TGGT1_205350 (putative integral membrane protein, GNS1/SUR4 family protein), Toxoplasma gondii

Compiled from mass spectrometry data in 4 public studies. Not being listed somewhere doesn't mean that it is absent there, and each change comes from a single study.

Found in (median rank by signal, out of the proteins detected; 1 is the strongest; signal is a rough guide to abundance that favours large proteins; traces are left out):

  cultured cells [#880 of 2600 (1 study)]
  tachyzoites [#1200 of 4400 (3 studies, 660 to 1500)]

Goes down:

  iron depletion (deferoxamine) vs control, in Toxoplasma gondii GT1 tachyzoites purified from infected human foreskin fibroblast cultures: 1.6× (n=3)